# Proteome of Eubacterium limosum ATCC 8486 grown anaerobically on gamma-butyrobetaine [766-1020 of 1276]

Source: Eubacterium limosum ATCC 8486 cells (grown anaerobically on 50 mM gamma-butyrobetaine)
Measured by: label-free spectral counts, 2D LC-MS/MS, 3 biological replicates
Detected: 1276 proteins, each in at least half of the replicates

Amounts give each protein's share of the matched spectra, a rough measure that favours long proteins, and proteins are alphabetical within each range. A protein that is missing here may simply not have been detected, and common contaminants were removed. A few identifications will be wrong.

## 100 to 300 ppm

| symbol | name |
| --- | --- |
| A0AAC9QXM2 | cysteine desulfurase |
| accB | Biotin carboxyl carrier protein of acetyl-CoA carboxylase |
| addA | ATP-dependent helicase/nuclease subunit A |
| arcA | Arginine deiminase |
| arcC | Carbamate kinase |
| aroA | 3-phosphoshikimate 1-carboxyvinyltransferase |
| arsD | Arsenical resistance operon transcriptional repressor ArsD |
| arsD_1 | Arsenical resistance operon trans-acting repressor ArsD |
| azoR | FMN dependent NADH:quinone oxidoreductase |
| B2M23_00160 | Band 7 domain-containing protein |
| B2M23_00385 | 5'-nucleotidase |
| B2M23_00410 | DUF2804 domain-containing protein |
| B2M23_00515 | Beta-lactamase-related domain-containing protein |
| B2M23_00615 | Patatin family protein |
| B2M23_00690 | Secondary thiamine-phosphate synthase enzyme YjbQ |
| B2M23_00715 | ABC transporter permease |
| B2M23_00925 | ABC transporter permease |
| B2M23_00930 | Sugar-binding transcriptional regulator |
| B2M23_01305 | CarD family transcriptional regulator |
| B2M23_01360 | ABC3 transporter permease C-terminal domain-containing protein |
| B2M23_01415 | Uncharacterized protein |
| B2M23_01615 | 1-(5-phosphoribosyl)-5-amino-4-imidazole-carboxylate carboxylase |
| B2M23_01780 | Nickel import system ATP-binding protein NikD |
| B2M23_02045 | Glucokinase |
| B2M23_02060 | Cation-efflux pump |
| B2M23_02410 | ArsC family transcriptional regulator |
| B2M23_02595 | ABC transporter ATP-binding protein |
| B2M23_02760 | Penicillin-binding protein |
| B2M23_02860 | 23S rRNA (Uracil-5-)-methyltransferase RumA |
| B2M23_02870 | ABC transporter ATP-binding protein |
| B2M23_02940 | Glycine/betaine ABC transporter |
| B2M23_03025 | Transcriptional regulator |
| B2M23_03050 | Replicative DNA helicase |
| B2M23_03125 | Uncharacterized protein |
| B2M23_03130 | Chromosome partitioning protein ParB |
| B2M23_03280 | SbsA Ig-like domain-containing protein |
| B2M23_03315 | Transporter |
| B2M23_03395 | MurR/RpiR family transcriptional regulator |
| B2M23_03745 | SAM-dependent methyltransferase |
| B2M23_03865 | 3-deoxy-7-phosphoheptulonate synthase |
| B2M23_03900 | CRISPR-associated helicase/endonuclease Cas3 |
| B2M23_03920 | Uncharacterized protein |
| B2M23_04495 | Dihydrofolate reductase |
| B2M23_04635 | (4Fe-4S)-binding protein |
| B2M23_04830 | Transcriptional regulator |
| B2M23_05350 | Uncharacterized protein |
| B2M23_05380 | Lipoprotein |
| B2M23_05385 | Uncharacterized protein |
| B2M23_05610 | Adhesin domain-containing protein |
| B2M23_05735 | 50S ribosomal protein L7 |
| B2M23_05805 | Dihydroorotate dehydrogenase electron transfer subunit |
| B2M23_06155 | Glycerol dehydratase |
| B2M23_06175 | Flavoprotein |
| B2M23_06215 | Colicin import membrane protein |
| B2M23_06260 | Uncharacterized protein |
| B2M23_06745 | Metal-sensing transcriptional repressor |
| B2M23_06855 | (4Fe-4S)-binding protein |
| B2M23_06900 | Flavoprotein |
| B2M23_06910 | Fe/B12 periplasmic-binding domain-containing protein |
| B2M23_07000 | Transcriptional regulator |
| B2M23_07245 | Glycosyltransferase 2-like domain-containing protein |
| B2M23_07295 | Glycosyltransferase 2-like domain-containing protein |
| B2M23_07390 | Desulfoferrodoxin |
| B2M23_07605 | MarR family transcriptional regulator |
| B2M23_07705 | Iron-sulfur cluster assembly scaffold protein NifU |
| B2M23_07715 | PRC-barrel domain-containing protein |
| B2M23_07935 | GTP pyrophosphokinase |
| B2M23_07940 | Putative restriction endonuclease domain-containing protein |
| B2M23_08135 | Uroporphyrinogen decarboxylase |
| B2M23_08245 | Transcriptional regulator |
| B2M23_08425 | DUF3842 family protein |
| B2M23_08830 | MBL fold metallo-hydrolase |
| B2M23_08865 | Putative nitroreductase TM1586 domain-containing protein |
| B2M23_09040 | BMP family ABC transporter substrate-binding protein |
| B2M23_09075 | ABC transporter |
| B2M23_09530 | Nucleic acid-binding protein |
| B2M23_09590 | Uncharacterized protein |
| B2M23_09620 | Stage 0 sporulation protein A homolog |
| B2M23_09870 | SbsA Ig-like domain-containing protein |
| B2M23_09950 | Uncharacterized protein |
| B2M23_09955 | Pyridoxal phosphate homeostasis protein |
| B2M23_10100 | RNA-binding protein |
| B2M23_10175 | HAD family hydrolase |
| B2M23_10255 | Peptidyl-prolyl cis-trans isomerase |
| B2M23_10385 | SAM-dependent methyltransferase |
| B2M23_10495 | DsrE/DsrF-like family protein |
| B2M23_10600 | 5-bromo-4-chloroindolyl phosphate hydrolysis protein |
| B2M23_10680 | RNase III inhibitor |
| B2M23_10800 | Carbamoyl-phosphate synthase large subunit |
| B2M23_10870 | Glycerol-3-phosphate dehydrogenase |
| B2M23_10920 | MOSC domain-containing protein |
| B2M23_11175 | HTH cro/C1-type domain-containing protein |
| B2M23_11710 | DNA-directed DNA polymerase |
| B2M23_11715 | Nucleoid-associated protein B2M23_11715 |
| B2M23_11905 | AraC family transcriptional regulator |
| B2M23_12250 | Histidine triad nucleotide-binding protein |
| B2M23_12270 | ATPase P |
| B2M23_12505 | TIGR00300 family protein |
| B2M23_12565 | GGDEF domain-containing protein |
| B2M23_12570 | Magnesium transporter |
| B2M23_12690 | HicB-like antitoxin of toxin-antitoxin system domain-containing protein |
| B2M23_12745 | Glycosyl hydrolase |
| B2M23_13405 | Putative gluconeogenesis factor |
| B2M23_13655 | Aminotransferase |
| B2M23_13695 | ABC transporter ATP-binding protein |
| B2M23_13730 | Peptidase C1A papain C-terminal domain-containing protein |
| B2M23_13975 | Chitobiase/beta-hexosaminidase C-terminal domain-containing protein |
| B2M23_13995 | Antiterminator |
| B2M23_14270 | Flavodoxin family protein |
| B2M23_14345 | NADPH-dependent FMN reductase-like domain-containing protein |
| B2M23_14800 | Lipoprotein |
| B2M23_15005 | Uncharacterized protein |
| B2M23_15015 | Isoprenyl transferase |
| B2M23_15220 | Probable nitronate monooxygenase |
| B2M23_15225 | Malonyl CoA-acyl carrier protein transacylase |
| B2M23_15350 | Radical SAM protein |
| B2M23_15485 | DUF5067 domain-containing protein |
| B2M23_15995 | Lactaldehyde reductase |
| B2M23_16060 | Xaa-His dipeptidase |
| B2M23_16110 | Anaerobic sulfite reductase subunit A |
| B2M23_16115 | Anaerobic sulfite reductase subunit B |
| B2M23_16120 | Sulfite reductase subunit C |
| B2M23_16205 | HTH deoR-type domain-containing protein |
| B2M23_16495 | Nucleotidyltransferase |
| B2M23_16645 | Macrolide ABC transporter ATP-binding protein |
| B2M23_16865 | GGDEF domain-containing protein |
| B2M23_16875 | TIGR02453 family protein |
| B2M23_16945 | Uncharacterized protein |
| B2M23_16975 | Extradiol ring-cleavage dioxygenase |
| B2M23_17065 | Uncharacterized protein |
| B2M23_17150 | Aquaporin |
| B2M23_17430 | Secondary thiamine-phosphate synthase enzyme |
| B2M23_17455 | 2-hydroxyglutaryl-CoA dehydratase |
| B2M23_17545 | Lipoprotein |
| B2M23_17575 | Threonine aldolase |
| B2M23_17985 | Formylmethanofuran dehydrogenase |
| B2M23_18050 | N-acetyltransferase |
| B2M23_18280 | DeoR/GlpR family DNA-binding transcription regulator |
| B2M23_18470 | Carbohydrate-binding domain-containing protein |
| B2M23_18520 | Methylenetetrahydrofolate reductase |
| B2M23_18525 | Molybdenum-pterin-binding protein |
| B2M23_18760 | Uncharacterized protein |
| B2M23_18915 | NADPH-dependent FMN reductase-like domain-containing protein |
| B2M23_19250 | DUF881 domain-containing protein |
| B2M23_19305 | UPF0237 protein B2M23_19305 |
| B2M23_19360 | Radical SAM protein |
| B2M23_19510 | ABC transporter ATP-binding protein |
| B2M23_19660 | ABC transporter substrate-binding protein |
| B2M23_19700 | Glycerate kinase |
| B2M23_19710 | Uncharacterized protein |
| B2M23_19755 | DUF4097 domain-containing protein |
| B2M23_19820 | ABC transporter ATP-binding protein |
| B2M23_19885 | Probable transcriptional regulatory protein B2M23_19885 |
| B2M23_19920 | Molybdenum cofactor biosynthesis protein |
| B2M23_20195 | Citramalate synthase |
| B2M23_20240 | Uncharacterized protein |
| B2M23_20245 | Helix-turn-helix domain containing protein |
| B2M23_20665 | Carbohydrate kinase |
| B2M23_20735 | DUF3037 family protein |
| cbiD | Cobalt-precorrin-5B C(1)-methyltransferase |
| cbiT | Precorrin-6Y C5,15-methyltransferase (Decarboxylating) subunit CbiT |
| cheY | Stage 0 sporulation protein A homolog |
| cmk | Cytidylate kinase |
| coaX | Type III pantothenate kinase |
| cph2_1 | Phytochrome-like protein cph2 |
| crtI | Phytoene desaturase family protein |
| def | Peptide deformylase |
| dnaJ | Chaperone protein DnaJ |
| efp | Elongation factor P |
| ELLFYP34_01369 | Metal-binding protein |
| ELLFYP34_01714 | Ubiquinone biosynthesis protein COQ7 |
| ELLFYP34_02577 | UPF0473 protein ELLFYP34_02577 |
| ELLFYP34_03018 | Uncharacterized protein |
| ELLFYP34_03538 | Putative PIN and TRAM-domain containing protein |
| ELLFYP34_03669 | Anaerobic benzoate catabolism transcriptional regulator |
| ELLFYP34_03893 | Glyoxalase-like domain protein |
| ELLFYP34_03905 | Uncharacterized protein |
| ELLFYP34_03983 | DegV domain-containing protein |
| fmt | Methionyl-tRNA formyltransferase |
| glmS | Glutamine--fructose-6-phosphate aminotransferase [isomerizing] |
| gmk | Guanylate kinase |
| gpmA | 2,3-bisphosphoglycerate-dependent phosphoglycerate mutase |
| hemA | Glutamyl-tRNA reductase |
| hprK | HPr kinase/phosphorylase |
| hslV | ATP-dependent protease subunit HslV |
| ilvN | Acetolactate synthase small subunit |
| ispG | 4-hydroxy-3-methylbut-2-en-1-yl diphosphate synthase (flavodoxin) |
| lepA | Elongation factor 4 |
| lon | Lon protease |
| lsrF | 3-hydroxy-5-phosphonooxypentane-2,4-dione thiolase |
| macB_4 | Macrolide export ATP-binding/permease protein MacB |
| metH_4 | Methionine synthase |
| mnmG | tRNA uridine 5-carboxymethylaminomethyl modification enzyme MnmG |
| murA | UDP-N-acetylglucosamine 1-carboxyvinyltransferase |
| murD | UDP-N-acetylmuramoylalanine--D-glutamate ligase |
| murF | UDP-N-acetylmuramoyl-tripeptide--D-alanyl-D-alanine ligase |
| murG | UDP-N-acetylglucosamine--N-acetylmuramyl-(pentapeptide) pyrophosphoryl-undecaprenol N-acetylglucosamine transferase |
| murT | Lipid II isoglutaminyl synthase (glutamine-hydrolyzing) subunit MurT |
| nrdR | Transcriptional repressor NrdR |
| nusG | Transcription termination/antitermination protein NusG |
| obgE | GTPase Obg |
| oppD_2 | Oligopeptide transport ATP-binding protein OppD |
| pcrA | ATP-dependent DNA helicase |
| pdxA2_2 | 4-hydroxythreonine-4-phosphate dehydrogenase 2 |
| pepT | Peptidase T |
| phoU | Phosphate-specific transport system accessory protein PhoU |
| plsX | Phosphate acyltransferase |
| prfB | Peptide chain release factor 2 |
| prmA | Ribosomal protein L11 methyltransferase |
| proC | Pyrroline-5-carboxylate reductase |
| PTZ04_00030 | Alpha-amylase |
| PTZ04_00150 | Stage 0 sporulation protein A homolog |
| PTZ04_03645 | U32 family peptidase |
| PTZ04_04150 | Anaerobic ribonucleoside triphosphate reductase |
| PTZ04_05815 | Zinc metallopeptidase |
| PTZ04_06055 | Zinc-ribbon domain-containing protein |
| PTZ04_06635 | DUF881 domain-containing protein |
| PTZ04_06985 | GntR family transcriptional regulator |
| PTZ04_07345 | DUF6485 family protein |
| PTZ04_07980 | Flavodoxin family protein |
| PTZ04_08395 | Alkyl sulfatase dimerization domain-containing protein |
| PTZ04_08445 | Carbon-nitrogen hydrolase family protein |
| PTZ04_08920 | ABC transporter ATP-binding protein |
| PTZ04_09835 | DUF2148 domain-containing protein |
| PTZ04_10430 | DegV family protein |
| PTZ04_10800 | Stage 0 sporulation protein A homolog |
| PTZ04_10935 | Glutathione peroxidase |
| PTZ04_13800 | Bifunctional enoyl-CoA hydratase/phosphate acetyltransferase |
| PTZ04_13815 | ABC transporter ATP-binding protein |
| PTZ04_13995 | Peptidoglycan binding domain-containing protein |
| PTZ04_14355 | DUF2207 domain-containing protein |
| PTZ04_15515 | Radical SAM protein |
| PTZ04_16430 | IclR family transcriptional regulator |
| PTZ04_18865 | Stage 0 sporulation family protein |
| purR | Pur operon repressor |
| rapZ | RNase adapter RapZ |
| rebM_2 | Demethylrebeccamycin-D-glucose O-methyltransferase |
| rex | Redox-sensing transcriptional repressor Rex |
| ribH | 6,7-dimethyl-8-ribityllumazine synthase |
| rimM | Ribosome maturation factor RimM |
| rlmB | 23S rRNA (Guanosine(2251)-2'-O)-methyltransferase RlmB |
| rnc | Ribonuclease 3 |
| rplI | Large ribosomal subunit protein bL9 |
| rplS | Large ribosomal subunit protein bL19 |
| rplT | Large ribosomal subunit protein bL20 |
| rqcP | RQC P-site tRNA stabilizing factor |
| sigW_1 | ECF RNA polymerase sigma factor SigW |
| skfE | SkfA peptide export ATP-binding protein SkfE |
| sorC_2 | Sorbitol operon regulator |
| thiC | Phosphomethylpyrimidine synthase |
| topA | DNA topoisomerase 1 |
| topB | DNA topoisomerase 3 |
| ung | Uracil-DNA glycosylase |
| xseB | Exodeoxyribonuclease 7 small subunit |
| yajC | Preprotein translocase subunit YajC |